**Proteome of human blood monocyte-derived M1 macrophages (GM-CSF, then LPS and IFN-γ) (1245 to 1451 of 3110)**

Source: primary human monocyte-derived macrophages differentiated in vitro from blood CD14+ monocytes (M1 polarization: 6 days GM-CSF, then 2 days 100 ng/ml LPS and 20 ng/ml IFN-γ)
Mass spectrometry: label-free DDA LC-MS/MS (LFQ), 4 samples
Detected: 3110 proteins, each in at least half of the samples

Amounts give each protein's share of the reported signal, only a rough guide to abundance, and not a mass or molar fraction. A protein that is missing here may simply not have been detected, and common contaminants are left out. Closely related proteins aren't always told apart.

P2RX4 – P2X purinoceptor 4: 120 ppm
EIF2AK2 – Interferon-induced, double-stranded RNA-activated protein kinase: 120 ppm
PECAM1 – Platelet endothelial cell adhesion molecule: 120 ppm
ATIC – Bifunctional purine biosynthesis protein ATIC: 120 ppm
SMC3 – Structural maintenance of chromosomes protein 3: 120 ppm
DPP3 – Dipeptidyl peptidase 3: 120 ppm
NDUFV2 – NADH dehydrogenase [ubiquinone] flavoprotein 2, mitochondrial: 120 ppm
PRPF40A – Pre-mRNA-processing factor 40 homolog A: 120 ppm
RECQL – ATP-dependent DNA helicase Q1: 120 ppm
AP2S1 – AP-2 complex subunit sigma: 120 ppm
CD86 – T-lymphocyte activation antigen CD86: 120 ppm
AKR1B1 – Aldo-keto reductase family 1 member B1: 120 ppm
PYGL – Glycogen phosphorylase, liver form: 120 ppm
FAM3C – Protein FAM3C: 120 ppm
VTA1 – Vacuolar protein sorting-associated protein VTA1 homolog: 120 ppm
OPA1 – Dynamin-like GTPase OPA1, mitochondrial: 120 ppm
DDX23 – Probable ATP-dependent RNA helicase DDX23: 120 ppm
TOP1 – DNA topoisomerase 1: 120 ppm
KIF5B – Kinesin-1 heavy chain: 120 ppm
VAMP5 – Vesicle-associated membrane protein 5: 120 ppm
EEA1 – Early endosome antigen 1: 120 ppm
ACAD9 – Complex I assembly factor ACAD9, mitochondrial: 110 ppm
IST1 – IST1 homolog: 110 ppm
NDUFS2 – NADH dehydrogenase [ubiquinone] iron-sulfur protein 2, mitochondrial: 110 ppm
RAB13 – Ras-related protein Rab-13: 110 ppm
TOM1 – Target of Myb1 membrane trafficking protein: 110 ppm
NDUFB4 – NADH dehydrogenase [ubiquinone] 1 beta subcomplex subunit 4: 110 ppm
HP1BP3 – Heterochromatin protein 1-binding protein 3: 110 ppm
VAPB – Vesicle-associated membrane protein-associated protein B/C: 110 ppm
CNPY2 – Protein canopy homolog 2: 110 ppm
FKBP5 – Peptidyl-prolyl cis-trans isomerase FKBP5: 110 ppm
ALG1 – Chitobiosyldiphosphodolichol beta-mannosyltransferase: 110 ppm
NCF4 – Neutrophil cytosol factor 4: 110 ppm
RAD23B – UV excision repair protein RAD23 homolog B: 110 ppm
SDHB – Succinate dehydrogenase [ubiquinone] iron-sulfur subunit, mitochondrial: 110 ppm
PPP1CB – Serine/threonine-protein phosphatase PP1-beta catalytic subunit: 110 ppm
CLIC2 – Chloride intracellular channel protein 2: 110 ppm
THRAP3 – Thyroid hormone receptor-associated protein 3: 110 ppm
PSMD3 – 26S proteasome non-ATPase regulatory subunit 3: 110 ppm
IDH3G – Isocitrate dehydrogenase [NAD] subunit gamma, mitochondrial: 110 ppm
PSMD13 – 26S proteasome non-ATPase regulatory subunit 13: 110 ppm
TREX1 – Three-prime repair exonuclease 1: 110 ppm
SNX6 – Sorting nexin-6: 110 ppm
DSTN – Destrin: 110 ppm
DDX1 – ATP-dependent RNA helicase DDX1: 110 ppm
GRB2 – Growth factor receptor-bound protein 2: 110 ppm
VARS1 – Valine--tRNA ligase: 110 ppm
GLA – Alpha-galactosidase A: 110 ppm
SLC2A6 – Solute carrier family 2, facilitated glucose transporter member 6: 110 ppm
UQCRB – Cytochrome b-c1 complex subunit 7: 110 ppm
PLD1 – Phospholipase D1: 110 ppm
ADK – Adenosine kinase: 110 ppm
HDGF – Hepatoma-derived growth factor: 110 ppm
SNAP23 – Synaptosomal-associated protein 23: 110 ppm
ARHGEF2 – Rho guanine nucleotide exchange factor 2: 110 ppm
SLAMF1 – Signaling lymphocytic activation molecule: 110 ppm
WASF2 – Actin-binding protein WASF2: 110 ppm
C5AR1 – C5a anaphylatoxin chemotactic receptor 1: 110 ppm
STX4 – Syntaxin-4: 110 ppm
CSK – Tyrosine-protein kinase CSK: 110 ppm
MAGT1 – Dolichyl-diphosphooligosaccharide--protein glycosyltransferase subunit MAGT1: 110 ppm
SQSTM1 – Sequestosome-1: 110 ppm
PSMB7 – Proteasome subunit beta type-7: 110 ppm
LSS – Lanosterol synthase: 110 ppm
DYNC1LI1 – Cytoplasmic dynein 1 light intermediate chain 1: 110 ppm
ARMT1 – Damage-control phosphatase ARMT1: 110 ppm
RANGAP1 – Ran GTPase-activating protein 1: 110 ppm
PSMD12 – 26S proteasome non-ATPase regulatory subunit 12: 110 ppm
CACYBP – Calcyclin-binding protein: 110 ppm
HIBCH – 3-hydroxyisobutyryl-CoA hydrolase, mitochondrial: 110 ppm
EIF4A2 – Eukaryotic initiation factor 4A-II: 110 ppm
CDC5L – Cell division cycle 5-like protein: 110 ppm
VAV1 – Proto-oncogene vav: 110 ppm
NUP210 – Nuclear pore membrane glycoprotein 210: 110 ppm
EMC7 – Endoplasmic reticulum membrane protein complex subunit 7: 110 ppm
FUBP1 – Far upstream element-binding protein 1: 110 ppm
MT-CO3 – Cytochrome c oxidase subunit 3: 110 ppm
ACO1 – Cytoplasmic aconitate hydratase: 110 ppm
YBX3 – Y-box-binding protein 3: 110 ppm
HLA-DMB – HLA class II histocompatibility antigen, DM beta chain: 110 ppm
ELMO2 – Engulfment and cell motility protein 2: 110 ppm
AP3M1 – AP-3 complex subunit mu-1: 110 ppm
ANP32E – Acidic leucine-rich nuclear phosphoprotein 32 family member E: 110 ppm
TLR2 – Toll-like receptor 2: 110 ppm
DOCK2 – Dedicator of cytokinesis protein 2: 110 ppm
EMC1 – ER membrane protein complex subunit 1: 110 ppm
EIF3H – Eukaryotic translation initiation factor 3 subunit H: 110 ppm
EIF3E – Eukaryotic translation initiation factor 3 subunit E: 110 ppm
TUBA4A – Tubulin alpha-4A chain: 110 ppm
MT-ATP8 – ATP synthase F(0) complex subunit 8: 110 ppm
CLIP1 – CAP-Gly domain-containing linker protein 1: 110 ppm
VPS29 – Vacuolar protein sorting-associated protein 29: 110 ppm
STXBP3 – Syntaxin-binding protein 3: 110 ppm
BANF1 – Barrier-to-autointegration factor: 110 ppm
WDFY1 – WD repeat and FYVE domain-containing protein 1: 110 ppm
P2RX7 – P2X purinoceptor 7: 110 ppm
PAFAH1B1 – Platelet-activating factor acetylhydrolase IB subunit beta: 110 ppm
STOML2 – Stomatin-like protein 2, mitochondrial: 110 ppm
GFM1 – Elongation factor G, mitochondrial: 110 ppm
STX8 – Syntaxin-8: 110 ppm
IPO5 – Importin-5: 110 ppm
BID – BH3-interacting domain death agonist: 110 ppm
GK/GK3 – Glycerol kinase: 110 ppm
HACD2 – Very-long-chain (3R)-3-hydroxyacyl-CoA dehydratase 2: 110 ppm
MAP2K1 – Dual specificity mitogen-activated protein kinase kinase 1: 110 ppm
CYP2S1 – Cytochrome P450 2S1: 110 ppm
ACOD1 – Cis-aconitate decarboxylase: 110 ppm
SLC30A1 – Proton-coupled zinc antiporter SLC30A1: 110 ppm
MCCC2 – Methylcrotonoyl-CoA carboxylase beta chain, mitochondrial: 110 ppm
SRC – Proto-oncogene tyrosine-protein kinase Src: 110 ppm
PTGES2 – Prostaglandin E synthase 2: 110 ppm
G3BP2 – Ras GTPase-activating protein-binding protein 2: 110 ppm
FAHD1 – Oxaloacetate tautomerase FAHD1, mitochondrial: 100 ppm
SEC63 – Translocation protein SEC63 homolog: 100 ppm
PSMB6 – Proteasome subunit beta type-6: 100 ppm
SKAP2 – Src kinase-associated phosphoprotein 2: 100 ppm
RBM3 – RNA-binding protein 3: 100 ppm
ASPH – Aspartyl/asparaginyl beta-hydroxylase: 100 ppm
PNKD – Probable thioesterase PNKD: 100 ppm
ESYT2 – Extended synaptotagmin-2: 100 ppm
GABARAPL2 – Gamma-aminobutyric acid receptor-associated protein-like 2: 100 ppm
UPP1 – Uridine phosphorylase 1: 100 ppm
PC – Pyruvate carboxylase, mitochondrial: 100 ppm
ATP6V0D2 – V-type proton ATPase subunit d 2: 100 ppm
NPTN – Neuroplastin: 100 ppm
PTDSS1 – Phosphatidylserine synthase 1: 100 ppm
CAMK1 – Calcium/calmodulin-dependent protein kinase type 1: 100 ppm
HPRT1 – Hypoxanthine-guanine phosphoribosyltransferase: 100 ppm
PON2 – Serum paraoxonase/arylesterase 2: 100 ppm
RAB4B – Ras-related protein Rab-4B: 100 ppm
PSMD4 – 26S proteasome non-ATPase regulatory subunit 4: 100 ppm
DCXR – L-xylulose reductase: 100 ppm
HMOX2 – Heme oxygenase 2: 100 ppm
XPO1 – Exportin-1: 100 ppm
CROCC – Rootletin: 100 ppm
UBQLN2 – Ubiquilin-2: 100 ppm
SWAP70 – Switch-associated protein 70: 100 ppm
PDCD10 – Programmed cell death protein 10: 100 ppm
MT-ND5 – NADH-ubiquinone oxidoreductase chain 5: 100 ppm
NAGA – Alpha-N-acetylgalactosaminidase: 100 ppm
CMAS – N-acylneuraminate cytidylyltransferase: 100 ppm
TIGAR – Fructose-2,6-bisphosphatase TIGAR: 100 ppm
SFXN1 – Sideroflexin-1: 100 ppm
FAM177A1 – Protein FAM177A1: 100 ppm
SMS – Spermine synthase: 100 ppm
CDIPT – CDP-diacylglycerol--inositol 3-phosphatidyltransferase: 100 ppm
PPIF – Peptidyl-prolyl cis-trans isomerase F, mitochondrial: 100 ppm
PRDX2 – Peroxiredoxin-2: 100 ppm
CRYBG1 – Beta/gamma crystallin domain-containing protein 1: 100 ppm
VMP1 – Vacuole membrane protein 1: 100 ppm
HEBP1 – Heme-binding protein 1: 100 ppm
PREP – Prolyl endopeptidase: 100 ppm
AFG3L2 – Mitochondrial inner membrane m-AAA protease component AFG3L2: 100 ppm
TBK1 – Serine/threonine-protein kinase TBK1: 100 ppm
SEC23B – Protein transport protein Sec23B: 99 ppm
COX7C – Cytochrome c oxidase subunit 7C, mitochondrial: 99 ppm
GDI1 – Rab GDP dissociation inhibitor alpha: 99 ppm
FAF2 – FAS-associated factor 2: 99 ppm
NDUFB9 – NADH dehydrogenase [ubiquinone] 1 beta subcomplex subunit 9: 98 ppm
UFL1 – E3 UFM1-protein ligase 1: 98 ppm
TBL2 – Transducin beta-like protein 2: 98 ppm
RPS6KA3 – Ribosomal protein S6 kinase alpha-3: 98 ppm
MCU – Calcium uniporter protein, mitochondrial: 98 ppm
RUVBL1 – RuvB-like 1: 98 ppm
STK10 – Serine/threonine-protein kinase 10: 97 ppm
TFG – Protein TFG: 97 ppm
HTATIP2 – Protein HTATIP2: 97 ppm
EMD – Emerin: 97 ppm
HADH – Hydroxyacyl-coenzyme A dehydrogenase, mitochondrial: 97 ppm
AIMP2 – Aminoacyl tRNA synthase complex-interacting multifunctional protein 2: 97 ppm
SNRPF – Small nuclear ribonucleoprotein F: 97 ppm
SRRT – Serrate RNA effector molecule homolog: 97 ppm
SORT1 – Sortilin: 97 ppm
TIMM50 – Mitochondrial import inner membrane translocase subunit TIM50: 97 ppm
GSPT1 – Eukaryotic peptide chain release factor GTP-binding subunit ERF3A: 96 ppm
TARS1 – Threonine--tRNA ligase 1, cytoplasmic: 96 ppm
HMGN1 – Non-histone chromosomal protein HMG-14: 96 ppm
PPT1 – Palmitoyl-protein thioesterase 1: 96 ppm
JAGN1 – Protein jagunal homolog 1: 96 ppm
USP14 – Ubiquitin carboxyl-terminal hydrolase 14: 96 ppm
CAB39 – Calcium-binding protein 39: 96 ppm
TMED4 – Transmembrane emp24 domain-containing protein 4: 95 ppm
ARRB2 – Beta-arrestin-2: 95 ppm
HMOX1 – Heme oxygenase 1: 95 ppm
UBA6 – Ubiquitin-like modifier-activating enzyme 6: 95 ppm
RPS29 – Small ribosomal subunit protein uS14: 95 ppm
TOR1B – Torsin-1B: 95 ppm
TMT1A – Thiol S-methyltransferase TMT1A: 95 ppm
MACROH2A2 – Core histone macro-H2A.2: 95 ppm
SNX1 – Sorting nexin-1: 95 ppm
PCYT1A – Choline-phosphate cytidylyltransferase A: 95 ppm
EIF5 – Eukaryotic translation initiation factor 5: 95 ppm
OAS1 – 2'-5'-oligoadenylate synthase 1: 95 ppm
HARS1 – Histidine--tRNA ligase, cytoplasmic: 95 ppm
LMNB2 – Lamin-B2: 94 ppm
MARS1 – Methionine--tRNA ligase, cytoplasmic: 94 ppm
YARS1 – Tyrosine--tRNA ligase, cytoplasmic: 94 ppm
BRK1 – Protein BRICK1: 94 ppm
FKBP3 – Peptidyl-prolyl cis-trans isomerase FKBP3: 94 ppm
DDX39A – ATP-dependent RNA helicase DDX39A: 93 ppm
SF3A2 – Splicing factor 3A subunit 2: 93 ppm
NES – Nestin: 93 ppm
RENBP – N-acylglucosamine 2-epimerase: 93 ppm
MAN2B1 – Lysosomal alpha-mannosidase: 93 ppm
SNRPB2 – U2 small nuclear ribonucleoprotein B'': 93 ppm
DNPH1 – 5-hydroxymethyl-dUMP N-hydrolase: 93 ppm
GNG2 – Guanine nucleotide-binding protein G(I)/G(S)/G(O) subunit gamma-2: 93 ppm